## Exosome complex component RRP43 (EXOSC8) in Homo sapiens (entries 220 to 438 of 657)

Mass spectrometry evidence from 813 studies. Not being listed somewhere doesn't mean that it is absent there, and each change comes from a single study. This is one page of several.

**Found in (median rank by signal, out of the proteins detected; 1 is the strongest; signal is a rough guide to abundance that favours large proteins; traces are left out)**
cholangiocytes | rank 2800 of 7500 (1 study)
PL-21 cells | rank 2500 of 5700 (1 study)
A549 cells | rank 2700 of 6700 (22 studies, middle half 2000 to 3000)
SK-MEL-2 cells | rank 2600 of 6600 (1 study)
MDA-MB-231 cells | rank 2300 of 4900 (29 studies, middle half 1800 to 2700)
HCCLM3 cells | rank 2500 of 5800 (1 study)
BT12 cells | rank 1600 of 2400 (1 study)
GAMG cells | rank 2700 of 7000 (2 studies, 2700 to 2800)
MUTZ-3 cells | rank 2100 of 4200 (1 study)
DKFZ-BT66 cells | rank 2500 of 5700 (1 study)
cultured cancer cells | rank 3000 of 8300 (1 study)
MCF7 and T47D cells | rank 2800 of 7400 (1 study)
HUVEC | rank 2700 of 6500 (5 studies, 1600 to 4000)
choroid plexus organoids | rank 2600 of 6300 (1 study)
A549 cells (Homo sapiens with Influenza B virus) | rank 2400 of 5300 (1 study)
naive T cells | rank 2400 of 5400 (1 study)
blood neutrophils | rank 2300 of 5000 (1 study)
lung endothelial cells | rank 3100 of 8500 (1 study)
ALL-SIL cells | rank 1900 of 3300 (1 study)
22Rv1 cells | rank 2400 of 5200 (5 studies, 1000 to 3400)
iPSC-derived cardiomyocyte differentiation culture | rank 2200 of 4400 (1 study)
retinal pigment epithelium | rank 2800 of 7100 (1 study)
RD cells | rank 2900 of 7700 (2 studies, 2900 to 3000)
MKL-1 cells (Homo sapiens with Merkel cell polyomavirus) | rank 2100 of 3900 (1 study)
CuFi-5 cells | rank 2000 of 3700 (1 study)
iPSC-derived neurons | rank 2800 of 6900 (5 studies, 780 to 3200)
NB4 cells | rank 2600 of 6000 (1 study)
SW48 cells | rank 2000 of 3400 (1 study)
BT-20 cells | rank 3000 of 8100 (1 study)
memory T cells | rank 2500 of 5500 (1 study)
granulosa cells | rank 2400 of 5200 (2 studies, 2100 to 2700)
Huh-7 Lunet cells | rank 1800 of 2700 (1 study)
U1 cells (Homo sapiens with Human immunodeficiency virus 1) | rank 2700 of 6400 (1 study)
Caco-2 cells | rank 2600 of 5700 (4 studies, 1900 to 2900)
SUP-T1 cells | rank 1800 of 2700 (2 studies, 1500 to 2100)
Panc-1 cells | rank 2800 of 6600 (5 studies, 2300 to 3000)
BJ-5ta cells | rank 2700 of 6400 (1 study)
liver sinusoidal endothelial cells | rank 2800 of 6800 (1 study)
U2OS cells | rank 2500 of 5400 (17 studies, middle half 2100 to 2800)
U937 cells | rank 2600 of 5800 (5 studies, 2200 to 3000)
CHLA-266 cells | rank 1800 of 2700 (1 study)
HEL92.1.7 cells | rank 2600 of 5800 (1 study)
T cells | rank 2300 of 4400 (5 studies, 1800 to 2700)
KARPAS-45 cells | rank 2000 of 3400 (1 study)
SET-2 cells | rank 2600 of 5900 (1 study)
liver metastasis | rank 2900 of 7000 (1 study)
TT cells | rank 3100 of 8100 (1 study)
iPSC-derived macrophages | rank 2900 of 7200 (2 studies, 2500 to 3300)
iPSC-derived cardioids | rank 2300 of 4600 (1 study)
microglia | rank 2900 of 7200 (1 study)
LX-2 cells | rank 2900 of 7300 (2 studies, 2300 to 3600)
H1792 cells | rank 1900 of 2900 (1 study)
AsPC-1 cells | rank 2500 of 5300 (2 studies, 2500 to 2600)
kidney organoids | rank 2200 of 4200 (1 study)
kidney endothelial cells | rank 3200 of 8500 (1 study)
SK-N-SH cells (Homo sapiens with Severe acute respiratory syndrome coronavirus 2) | rank 2400 of 4600 (1 study)
glioma stem cells | rank 3200 of 8500 (2 studies, 2900 to 3500)
SK-N-BE(2)-C cells | rank 2400 of 4700 (1 study)
prostate tumor orthograft (Homo sapiens with Mus musculus) | rank 1900 of 3000 (1 study)
T47D cells | rank 2500 of 5300 (4 studies, 1800 to 3700)
OKF6/TERT1 cells | rank 2200 of 4100 (1 study)
jejunal enteroids | rank 2900 of 6700 (1 study)
medulloblastoma | rank 3100 of 7700 (2 studies, 2500 to 3600)
ML-2 cells | rank 2700 of 5800 (1 study)
dermal fibroblasts | rank 2700 of 6200 (4 studies, 2400 to 4000)
dermal microvascular endothelial cells | rank 2900 of 6700 (2 studies, 2200 to 3500)
CCRF-CEM cells | rank 2100 of 3600 (1 study)
Hs 578T cells | rank 2600 of 5600 (2 studies, 2400 to 2900)
JSQ-3 cells | rank 2000 of 3300 (1 study)
SK-OV-3 cells | rank 2400 of 4800 (3 studies, 2400 to 3100)
skin fibroblasts | rank 2600 of 5700 (3 studies, 1900 to 3000)
endothelial colony forming cells | rank 3200 of 8300 (1 study)
Calu-3 cells (Homo sapiens with Severe acute respiratory syndrome coronavirus 2) | rank 3000 of 7400 (4 studies, 2400 to 4200)
fibroblasts | rank 2900 of 7000 (4 studies, 1400 to 3400)
MEG-01 cells | rank 3000 of 7300 (2 studies, 2400 to 3600)
intrahepatic cholangiocarcinoma cell lines | rank 1800 of 2700 (1 study)
A-498 cells | rank 2600 of 5300 (2 studies, 2200 to 2900)
KBM-7 cells | rank 3100 of 7500 (1 study)
ECRF24 cells | rank 2000 of 3300 (1 study)
activated CD4+ T cells | rank 2100 of 3400 (1 study)
MDA-MB-468 cells | rank 2900 of 6700 (3 studies, 2200 to 3000)
liver endothelial cells | rank 3300 of 8400 (1 study)
HCT-15 cells | rank 2700 of 5900 (2 studies, 2300 to 3100)
peripheral blood leukemia cells | rank 2700 of 5600 (3 studies, 2200 to 2700)
WM239A cells | rank 3000 of 7200 (1 study)
OMM2.3 cells | rank 2000 of 3300 (1 study)
cardiac endothelial cells | rank 3300 of 8400 (1 study)
NCI-H2030 cells | rank 2800 of 6200 (1 study)
placenta barrier model | rank 3000 of 7000 (1 study)
PC-3 cells | rank 3000 of 6900 (7 studies, 1900 to 3600)
iPSC-derived neuronal cells | rank 3100 of 7600 (1 study)
QBI-293 cells | rank 3000 of 7000 (1 study)
HLE-B3 cells | rank 2400 of 4600 (1 study)
Calu-3 cells | rank 3100 of 7400 (2 studies)
keratinocytes | rank 2300 of 4200 (2 studies, 2000 to 2600)
LOUCY cells | rank 2200 of 3600 (1 study)
HEK293A cells | rank 2400 of 4400 (1 study)
neuroblastoma cells | rank 2200 of 3800 (1 study)
MM6 cells | rank 2800 of 5900 (1 study)
pancreatic cancer cells | rank 3000 of 7000 (2 studies, 2100 to 4000)
MRC-5 cells | rank 2500 of 4700 (2 studies, 1800 to 3200)
acute myeloid leukemia cells | rank 2400 of 4300 (1 study)
Ishikawa cells | rank 2700 of 5400 (2 studies, 2600 to 2700)
thymus | rank 2000 of 3100 (1 study)
P12-ICHIKAWA cells | rank 2100 of 3300 (1 study)
PLB-985 cells | rank 2800 of 5900 (1 study)
K029A cells | rank 3000 of 6600 (1 study)
143B cells | rank 2500 of 4500 (1 study)
OCI-Ly1 cells | rank 3300 of 7900 (1 study)
mammary xenograft tumor (Homo sapiens with Mus musculus) | rank 3300 of 8100 (1 study)
pancreatic duct-like organoids | rank 2600 of 5200 (2 studies, 2600 to 2700)
C-28/I2 cells | rank 2300 of 3800 (1 study)
lung | rank 3700 of 9800 (2 studies, 3600 to 3700)
SW480 and SW620 cells | rank 2200 of 3700 (1 study)
HPB-ALL cells | rank 2100 of 3200 (1 study)
iPSC-derived microglia | rank 3000 of 6700 (2 studies, 2800 to 3300)
peripheral blood leukocytes | rank 2400 of 4100 (1 study)
A431/CCKBR cells | rank 2200 of 3500 (1 study)
THP-1 macrophages | rank 2800 of 5500 (5 studies, 2600 to 3500)
induced regulatory T cells | rank 2200 of 3500 (1 study)
RC-K8 cells | rank 3300 of 7800 (1 study)
iPSC-derived cardiomyocytes | rank 3000 of 6200 (5 studies, 1900 to 3700)
colorectal cancer organoids | rank 3000 of 6200 (1 study)
OE33 cells | rank 2800 of 5500 (1 study)
UT-7 cells | rank 2900 of 5900 (1 study)
skin organoid epidermis | rank 3200 of 7100 (1 study)
BeWo b30 cells | rank 2200 of 3400 (1 study)
colorectal adenoma | rank 2700 of 5200 (2 studies, 2500 to 2900)
low-grade serous ovarian cancer cells | rank 2200 of 3400 (1 study)
lung tumor | rank 3200 of 6800 (2 studies, 2700 to 3600)
tumor pericytes | rank 2900 of 5600 (1 study)
HepAD38 cells | rank 2500 of 4400 (1 study)
WPMY-1 cells | rank 2100 of 3100 (1 study)
EBC-1 cells | rank 3200 of 7100 (1 study)
low-grade serous ovarian carcinoma cell lines | rank 2800 of 5500 (1 study)
ACHN cells | rank 2200 of 3400 (1 study)
AGS cells | rank 2800 of 5300 (3 studies, 1900 to 3100)
MOLT-16 cells | rank 2200 of 3400 (1 study)
ABC-1 cells | rank 2200 of 3300 (1 study)
cancer-associated fibroblasts | rank 3200 of 6700 (2 studies)
transplanted colon organoids | rank 2700 of 4700 (1 study)
NCI-H660 cells | rank 3800 of 9500 (1 study)
MRC-5 cells (Homo sapiens with Simian adenovirus Y25 with Severe acute respiratory syndrome coronavirus 2) | rank 3000 of 5900 (1 study)
GP2d cells | rank 3100 of 6200 (1 study)
BT-549 cells | rank 3000 of 5900 (4 studies, 1800 to 3800)
OCI-AML3 cells | rank 2600 of 4300 (3 studies, 1700 to 2900)
KURAMOCHI cells | rank 2800 of 5100 (1 study)
fibroblasts (Homo sapiens with Murine respirovirus) | rank 3400 of 7300 (1 study)
CD4+ CAR-T cells | rank 2800 of 5100 (1 study)
Caki-2 cells | rank 2300 of 3300 (1 study)
Caki-1 cells | rank 2300 of 3400 (1 study)
HFFF2 cells (Homo sapiens with Human betaherpesvirus 5) | rank 3300 of 6800 (1 study)
iPSC-derived dopaminergic neurons | rank 3700 of 8800 (1 study)
peripheral blood AML blasts | rank 3000 of 5500 (1 study)
blood outgrowth endothelial cells | rank 3600 of 8300 (1 study)
ARPE-19 cells | rank 3200 of 6600 (2 studies, 2600 to 3900)
BT-474 cells | rank 3100 of 6100 (3 studies, 2600 to 3300)
Ramos cells | rank 3200 of 6600 (3 studies, 2400 to 3700)
WaGa cells (Homo sapiens with Merkel cell polyomavirus) | rank 2600 of 4200 (1 study)
HBEC3-KT cells | rank 2700 of 4600 (1 study)
GSC456 glioblastoma stem cells | rank 3400 of 7000 (1 study)
LM3 cells | rank 2900 of 5300 (1 study)
medulloblastoma tumor | rank 3700 of 8300 (1 study)
ME-1 cells | rank 3100 of 5800 (1 study)
SCaBER cells | rank 3000 of 5400 (1 study)
bronchial epithelial cells | rank 2500 of 3700 (1 study)
peripheral blood mononuclear cells | rank 3200 of 6100 (4 studies, 2100 to 3400)
astrocytes (Homo sapiens with Human immunodeficiency virus 1 with Severe acute respiratory syndrome coronavirus 2) | rank 3000 of 5600 (1 study)
pancreas | rank 3200 of 6300 (2 studies, 3100 to 3400)
THP-1 macrophages (Homo sapiens with Vaccinia virus) | rank 3500 of 7200 (1 study)
cerebral organoids | rank 3300 of 6500 (6 studies, 2100 to 3600)
THP-1 cells (Homo sapiens with Semliki Forest virus) | rank 2900 of 4900 (1 study)
A549 cells (Homo sapiens with Simian adenovirus Y25 with Severe acute respiratory syndrome coronavirus 2) | rank 3300 of 6400 (1 study)
tumor | rank 3300 of 6200 (1 study)
HFFF-TERT fibroblasts (Homo sapiens with Human betaherpesvirus 5) | rank 3500 of 7000 (2 studies, 2800 to 4100)
Caco-2 cells (Homo sapiens with Severe acute respiratory syndrome coronavirus 2) | rank 2900 of 4900 (3 studies, 2800 to 2900)
D283 Med cells | rank 4100 of 9600 (1 study)
ChiPS4 cells | rank 2600 of 3900 (1 study)
lentoid bodies | rank 3900 of 8700 (1 study)
Capan-2 cells | rank 2900 of 4900 (1 study)
JJN-3 cells | rank 3900 of 8400 (1 study)
Burkitt lymphoma tumor | rank 2900 of 4900 (1 study)
heart | rank 2700 of 4200 (1 study)
TEX cells | rank 3500 of 6800 (1 study)
HPAF-II cells | rank 3000 of 4900 (1 study)
SK-MEL-239 cells | rank 2900 of 4700 (1 study)
urothelial cells (Homo sapiens with BK polyomavirus) | rank 3700 of 7500 (1 study)
urothelial cells | rank 3700 of 7500 (1 study)
lung microvascular endothelial cells | rank 2900 of 4600 (1 study)
astrocytes | rank 3200 of 5600 (1 study)
bone marrow plasma cells | rank 3300 of 5900 (1 study)
patient-derived glioblastoma cells | rank 2700 of 4100 (1 study)
HSMM-C3 cells | rank 2700 of 4100 (1 study)
testis | rank 3200 of 5700 (1 study)
NCI-H929 cells | rank 4000 of 8500 (1 study)
enteroids | rank 3400 of 6300 (1 study)
cancer cell lines | rank 3600 of 6900 (2 studies, 2500 to 4700)
LPS141 cells | rank 3500 of 6600 (1 study)
LM2 cells | rank 3800 of 7400 (1 study)
COR-L24 cells | rank 4000 of 8500 (1 study)
NT2-D1 cells | rank 3100 of 4800 (1 study)
patient-derived tumoroids | rank 3600 of 6600 (1 study)
CaOV3 cells | rank 3100 of 5000 (1 study)
KM12 cells | rank 3600 of 6700 (1 study)
iPSC-derived astrocytes (Homo sapiens with JC polyomavirus) | rank 3900 of 7600 (1 study)
naive pluripotent stem cells | rank 2900 of 4300 (1 study)
metastatic pancreatic ductal adenocarcinoma tumor | rank 3700 of 7000 (1 study)
bladder cancer cell lines | rank 3100 of 4900 (1 study)
fibroblasts (Homo sapiens with human cytomegalovirus) | rank 3600 of 6600 (1 study)
endothelial cells | rank 2900 of 4300 (1 study)
Mono-Mac-6 cells | rank 3500 of 6000 (1 study)
astrocytes (Homo sapiens with Severe acute respiratory syndrome coronavirus 2) | rank 3400 of 5600 (1 study)
luminal progenitor cells | rank 3400 of 5800 (1 study)
tonsil | rank 3200 of 5000 (1 study)
OVSAHO cells | rank 3200 of 5000 (1 study)
skin | rank 3200 of 5000 (2 studies, 2800 to 3700)
iPSC-derived astrocytes | rank 3700 of 6800 (4 studies, 3400 to 4000)
N/TERT keratinocytes | rank 3100 of 4700 (1 study)
osteoblasts | rank 3800 of 7100 (1 study)